CTHT_0054370 (Eukaryotic translation initiation factor 2 subunit gamma) in Chaetomium thermophilum [G0SBQ1]

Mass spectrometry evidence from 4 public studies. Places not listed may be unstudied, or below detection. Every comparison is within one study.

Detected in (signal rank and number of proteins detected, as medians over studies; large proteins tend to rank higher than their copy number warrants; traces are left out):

cultured cells [no. 370 of 5000 (1 study)]
mycelium [no. 360 of 3700 (1 study)]

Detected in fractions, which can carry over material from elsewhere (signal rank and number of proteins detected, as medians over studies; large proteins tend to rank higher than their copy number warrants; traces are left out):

cultured cells, high-molecular-weight SEC fractions [no. 160 of 3000 (1 study)]

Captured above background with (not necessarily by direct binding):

SND3-TwinStrep/CCDC47-FLAG pull-down vs wild-type control pull-down — anti-FLAG pull-downs from Chaetomium thermophilum membranes — 3.4x (n=4)
SND3-TwinStrep/CCDC47-FLAG pull-down vs wild-type control pull-down, both in the ribosome-pellet fraction — ribosome-pellet fraction of anti-FLAG pull-downs from Chaetomium thermophilum membranes — 2.9x (n=4)